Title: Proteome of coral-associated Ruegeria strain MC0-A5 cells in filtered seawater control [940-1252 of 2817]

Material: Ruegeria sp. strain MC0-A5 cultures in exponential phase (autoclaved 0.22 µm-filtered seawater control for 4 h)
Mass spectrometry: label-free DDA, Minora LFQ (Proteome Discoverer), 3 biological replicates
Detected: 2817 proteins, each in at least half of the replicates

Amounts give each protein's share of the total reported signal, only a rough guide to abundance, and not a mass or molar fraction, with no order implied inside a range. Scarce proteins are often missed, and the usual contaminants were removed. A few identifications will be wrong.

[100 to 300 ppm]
A5_01879, hypothetical protein
A5_01922, hypothetical protein
A5_02901, Gluconate 5-dehydrogenase
A5_03457, hypothetical protein
B4_02435, Dihydrolipoyl dehydrogenase

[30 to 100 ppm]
A5_00032, hypothetical protein
A5_00061, HTH-type transcriptional regulator SutR
A5_00074, hypothetical protein
A5_00079, Ferrochelatase
A5_00088, Arabinose 5-phosphate isomerase KdsD
A5_00133, 3-isopropylmalate dehydratase large subunit
A5_00170, hypothetical protein
A5_00205, hypothetical protein
A5_00225, hypothetical protein
A5_00237, hypothetical protein
A5_00251, Cytochrome c1
A5_00323, hypothetical protein
A5_00345, Undecaprenyl-phosphate 4-deoxy-4-formamido-L-arabinose transferase
A5_00348, hypothetical protein
A5_00375, Adenosylhomocysteinase
A5_00398, ATP-dependent protease ATPase subunit HslU
A5_00408, 3,6-anhydro-alpha-L-galactose dehydrogenase
A5_00425, dTTP/UTP pyrophosphatase
A5_00464, 3'(2'),5'-bisphosphate nucleotidase CysQ
A5_00502, HTH-type transcriptional regulator GntR
A5_00510, hypothetical protein
A5_00531, Adenine deaminase
A5_00549, Inositol 2-dehydrogenase
A5_00550, putative fructose-bisphosphate aldolase
A5_00568, hypothetical protein
A5_00575, DNA polymerase I
A5_00585, Sensor histidine kinase RcsC
A5_00619, hypothetical protein
A5_00634, hypothetical protein
A5_00649, hypothetical protein
A5_00711, hypothetical protein
A5_00721, Glycine dehydrogenase (decarboxylating)
A5_00723, D-3-phosphoglycerate dehydrogenase
A5_00727, 8-oxoguanine deaminase
A5_00728, Imidazolonepropionase
A5_00730, hypothetical protein
A5_00798, Short-chain-enoyl-CoA hydratase
A5_00807, Pyridoxal phosphate homeostasis protein
A5_00819, Outer-membrane lipoprotein carrier protein
A5_00844, NAD(P)H-dependent FMN reductase
A5_00864, Nucleoid-associated protein YbaB
A5_00883, Nitrogen fixation regulation protein FixK
A5_00948, hypothetical protein
A5_00951, DNA-directed RNA polymerase subunit alpha
A5_00958, hypothetical protein
A5_00966, Acetylglutamate kinase
A5_00967, putative GTP-binding protein EngB
A5_00985, hypothetical protein
A5_01048, hypothetical protein
A5_01085, Spermidine/putrescine transport system permease protein PotB
A5_01113, hypothetical protein
A5_01186, hypothetical protein
A5_01216, hypothetical protein
A5_01217, tRNA (guanine-N(1)-)-methyltransferase
A5_01262, Agmatinase
A5_01263, hypothetical protein
A5_01271, DNA-directed RNA polymerase subunit omega
A5_01274, Pyridoxine 5'-phosphate synthase
A5_01280, Ribonuclease 3
A5_01298, Nucleotide-binding protein
A5_01301, hypothetical protein
A5_01308, hypothetical protein
A5_01328, Carboxynorspermidine synthase
A5_01337, Beta-glucosidase A
A5_01343, Maltose/maltodextrin import ATP-binding protein MalK
A5_01353, hypothetical protein
A5_01355, putative protein
A5_01403, Methicillin resistance regulatory protein MecI
A5_01414, putative FAD-linked oxidoreductase
A5_01415, hypothetical protein
A5_01460, Outer membrane protein A
A5_01472, 2-hydroxychromene-2-carboxylate isomerase
A5_01508, hypothetical protein
A5_01512, Multidrug resistance protein MdtA
A5_01526, Putative NAD(P)H nitroreductase YdjA
A5_01537, hypothetical protein
A5_01540, 2-dehydro-3-deoxyphosphooctonate aldolase
A5_01541, hypothetical protein
A5_01551, Inositol-1-monophosphatase
A5_01568, Glutathione import ATP-binding protein GsiA
A5_01573, D-aminoacyl-tRNA deacylase
A5_01583, Ectoine hydrolase
A5_01589, Glutamyl-tRNA(Gln) amidotransferase subunit A
A5_01602, Inner membrane protein YbhL
A5_01614, hypothetical protein
A5_01625, Choline-sulfatase
A5_01638, Methylmalonyl-CoA mutase
A5_01644, Guanosine-5'-triphosphate,3'-diphosphate pyrophosphatase
A5_01648, hypothetical protein
A5_01661, hypothetical protein
A5_01686, Transcriptional regulator MraZ
A5_01699, UDP-N-acetylglucosamine--N-acetylmuramyl-(pentapeptide) pyrophosphoryl-undecaprenol N-acetylglucosamine transferase
A5_01704, UDP-N-acetylenolpyruvoylglucosamine reductase
A5_01720, Spermidine/putrescine import ATP-binding protein PotA
A5_01739, Acetyl-coenzyme A synthetase
A5_01753, hypothetical protein
A5_01764, Dihydroorotate dehydrogenase (quinone)
A5_01768, Beta-barrel assembly-enhancing protease
A5_01800, 2-(hydroxymethyl)glutarate dehydrogenase
A5_01828, Monocarboxylate 2-oxoacid-binding periplasmic protein
A5_01839, Polyphosphate:NDP phosphotransferase 2
A5_01843, hypothetical protein
A5_01898, Glutathione amide reductase
A5_01928, Pyruvate, phosphate dikinase
A5_01948, putative protein YqeY
A5_02003, Nicotinate-nucleotide--dimethylbenzimidazole phosphoribosyltransferase
A5_02025, Tungstate-binding protein TupA
A5_02048, Acetyl-coenzyme A synthetase
A5_02067, Inner membrane protein YqiK
A5_02087, hypothetical protein
A5_02101, Uridylate kinase
A5_02109, hypothetical protein
A5_02113, hypothetical protein
A5_02135, hypothetical protein
A5_02143, hypothetical protein
A5_02158, Hypoxanthine phosphoribosyltransferase
A5_02167, Carbon monoxide dehydrogenase small chain
A5_02190, Triosephosphate isomerase
A5_02229, Glutaredoxin 4
A5_02247, Phosphoribosylaminoimidazole-succinocarboxamide synthase
A5_02252, Ribonuclease E
A5_02262, hypothetical protein
A5_02280, 1-deoxy-D-xylulose 5-phosphate reductoisomerase
A5_02292, Cell cycle response regulator CtrA
A5_02293, DNA ligase
A5_02342, hypothetical protein
A5_02343
A5_02345, Gamma-glutamyl phosphate reductase
A5_02371, Guanylate kinase
A5_02380, High-affinity branched-chain amino acid transport ATP-binding protein LivF
A5_02388, UDP-3-O-acylglucosamine N-acyltransferase
A5_02408, hypothetical protein
A5_02414, Inosine-5'-monophosphate dehydrogenase
A5_02422, Ribosomal RNA large subunit methyltransferase E
A5_02457, hypothetical protein
A5_02465, hypothetical protein
A5_02468, Indole-3-glycerol phosphate synthase
A5_02479, Cysteine desulfuration protein SufE
A5_02495, DNA gyrase subunit A
A5_02501, Pseudouridine kinase
A5_02511, hypothetical protein
A5_02578, 3-keto-5-aminohexanoate cleavage enzyme
A5_02596, Nucleoside triphosphate pyrophosphohydrolase
A5_02637, Beta-hexosaminidase
A5_02671, Acetolactate synthase isozyme 3 large subunit
A5_02689, Dihydrolipoyl dehydrogenase
A5_02690, hypothetical protein
A5_02797, hypothetical protein
A5_02798, Putative cytokinin riboside 5'-monophosphate phosphoribohydrolase
A5_02801, hypothetical protein
A5_02825, Riboflavin biosynthesis protein RibBA
A5_02847, hypothetical protein
A5_02857, Inositol-1-monophosphatase
A5_02903, 2-ketogluconate reductase
A5_03008, hypothetical protein
A5_03018, putative protein YesE
A5_03085, Putative hydro-lyase
A5_03162, hypothetical protein
A5_03167, hypothetical protein
A5_03168, hypothetical protein
A5_03170, Phosphoglycolate phosphatase
A5_03179, Ribonuclease J1
A5_03187, hypothetical protein
A5_03192, hypothetical protein
A5_03202, NADH-quinone oxidoreductase chain 5
A5_03205, putative enoyl-CoA hydratase echA8
A5_03222, Hippurate hydrolase
A5_03223, Hippurate hydrolase
A5_03224, Hippurate hydrolase
A5_03241, Gamma-glutamyl-gamma-aminobutyrate hydrolase PuuD
A5_03248, Peptidase T
A5_03249, hypothetical protein
A5_03267, Biotin carboxylase
A5_03318, Histidinol-phosphate aminotransferase
A5_03339, Adenine phosphoribosyltransferase
A5_03345, Threonine synthase
A5_03365, hypothetical protein
A5_03367, hypothetical protein
A5_03433, Tryptophan synthase alpha chain
A5_03440, Tryptophan synthase beta chain
A5_03442, N-(5'-phosphoribosyl)anthranilate isomerase
A5_03443, hypothetical protein
A5_03450, 3-phosphoshikimate 1-carboxyvinyltransferase
A5_03451, tRNA (guanine-N(7)-)-methyltransferase
A5_03454, hypothetical protein
A5_03498, Ribulose-phosphate 3-epimerase
A5_03535, Oxygen-dependent coproporphyrinogen-III oxidase
A5_03566, Lysine--tRNA ligase
A5_03579, putative ABC transporter ATP-binding protein
A5_03603, Coenzyme A biosynthesis bifunctional protein CoaBC
A5_03631, hypothetical protein
A5_03646, Succinate dehydrogenase flavoprotein subunit
A5_03674, Thiol:disulfide interchange protein TlpA
A5_03689, Octaprenyl diphosphate synthase
A5_03692, Electron transfer flavoprotein-ubiquinone oxidoreductase
A5_03699, Molybdenum cofactor guanylyltransferase
A5_03729, Quinone oxidoreductase 1
A5_03731, Quinone oxidoreductase 1
A5_03744, Glutamate--cysteine ligase EgtA
A5_03749, Peptidoglycan-associated lipoprotein
A5_03781, L-malyl-CoA/beta-methylmalyl-CoA lyase
A5_03790, hypothetical protein
A5_03811, Cardiolipin synthase C
A5_03925, hypothetical protein
A5_03928, D-inositol-3-phosphate glycosyltransferase
A5_03970, hypothetical protein
A5_03986, hypothetical protein
A5_04004, hypothetical protein
A5_04025, hypothetical protein
A5_04054, Fructokinase
A5_04074, Alginate biosynthesis protein AlgA
A5_04103, hypothetical protein
A5_04104, hypothetical protein
A5_04105, Type I secretion system membrane fusion protein PrsE
A5_04125, Glutathione import ATP-binding protein GsiA
A5_04143, hypothetical protein
A5_04164, hypothetical protein
A5_04182, hypothetical protein
A5_04254, 5-keto-4-deoxy-D-glucarate aldolase
A5_04274, Delta(1)-pyrroline-2-carboxylate/Delta(1)-piperideine-2-carboxylate reductase
A5_04301, hypothetical protein
A5_04311, Thiamine-binding periplasmic protein
A5_04316, 4-hydroxy-tetrahydrodipicolinate synthase
A5_04317, hypothetical protein
B4_00068, Ubiquinone hydroxylase UbiL
B4_00139, Bifunctional chorismate mutase/prephenate dehydratase
B4_00399, hypothetical protein
B4_00674, Small heat shock protein IbpA
B4_00741, Bifunctional protein PutA
B4_00842, putative soluble pyridine nucleotide transhydrogenase
B4_00977, Glutathione import ATP-binding protein GsiA
B4_01045, Carbamoyl-phosphate synthase large chain
B4_01049, Methylmalonyl-CoA mutase
B4_01085, Imidazole glycerol phosphate synthase subunit HisF
B4_01127, Cell division protein FtsZ
B4_01129, Outer membrane protein assembly factor BamD
B4_01154, Acetylglutamate kinase
B4_01309, hypothetical protein
B4_01345, Peptidase T
B4_01350, Aminopeptidase N
B4_01360, NAD(P) transhydrogenase subunit alpha
B4_01416, Methylmalonyl-CoA carboxyltransferase 12S subunit
B4_01423, NADH-quinone oxidoreductase subunit B
B4_01429, hypothetical protein
B4_01431, NADH-quinone oxidoreductase chain 1
B4_01536, Homoserine dehydrogenase
B4_01578, CTP synthase
B4_01583, Adenylosuccinate synthetase
B4_01626, Glycine--tRNA ligase alpha subunit
B4_01643, hypothetical protein
B4_01666, RNA polymerase sigma factor RpoH
B4_01696, NAD-dependent dihydropyrimidine dehydrogenase subunit PreA
B4_01819, Peroxiredoxin
B4_01929, Fructose-bisphosphate aldolase class 1
B4_01951, Acrylyl-CoA reductase AcuI
B4_01987, 30S ribosomal protein S9
B4_02054, hypothetical protein
B4_02150, hypothetical protein
B4_02154, Aspartate aminotransferase
B4_02156, Anthranilate synthase component 1
B4_02186, Glucose-6-phosphate isomerase
B4_02191, DNA gyrase subunit A
B4_02194, Thermostable carboxypeptidase 1
B4_02270, ATP-dependent RNA helicase RhlE
B4_02389, hypothetical protein
B4_02417, Acetolactate synthase isozyme 3 large subunit
B4_02581, Precorrin-8X methylmutase
B4_02589, Hydrogenobyrinate a,c-diamide synthase
B4_02633, Fatty acid oxidation complex subunit alpha
B4_02777, S-methyl-5'-thioadenosine phosphorylase
B4_02795, Metalloprotease TldD
B4_02797, DNA topoisomerase 1
B4_02827, Cell division coordinator CpoB
B4_02915, 3-hydroxydecanoyl-[acyl-carrier-protein] dehydratase
B4_03036, hypothetical protein
B4_03078, hypothetical protein
B4_03080, 50S ribosomal protein L31
B4_03177, Chorismate synthase
B4_03185, hypothetical protein
B4_03186, Transcriptional regulatory protein OmpR
B4_03289, UDP-N-acetylglucosamine 1-carboxyvinyltransferase
B4_03487, Deoxyribose-phosphate aldolase
B4_03718, Glutamate--cysteine ligase EgtA
B4_03803, Phthiocerol synthesis polyketide synthase type I PpsC
B4_03850, Octaprenyl diphosphate synthase
B4_03964, Cell shape-determining protein MreC
B4_04376, Chaperone protein DnaJ
B4_04437, hypothetical protein
B4_04582, hypothetical protein
B4_04645, 3-isopropylmalate dehydratase small subunit 1
B4_04647, 3-isopropylmalate dehydratase large subunit
B4_04694, Ribonuclease D
B4_04702, hypothetical protein
B4_04722, L-threonine 3-dehydrogenase
B4_04793, hypothetical protein
B4_04818, HTH-type transcriptional regulator SgrR
B4_04898, Putrescine--pyruvate aminotransferase
B4_05212, hypothetical protein
BG7_00033, hypothetical protein
BG7_00282, hypothetical protein
BG7_00598, hypothetical protein
BG7_01590, Ribonuclease BN
BG7_02159, Adenosylhomocysteinase
BG7_02314, Corrinoid adenosyltransferase
BG7_03346, Thiol:disulfide interchange protein CycY
BG7_03479, putative oxidoreductase
BG7_04056, Heme-binding protein A
BG7_04091, hypothetical protein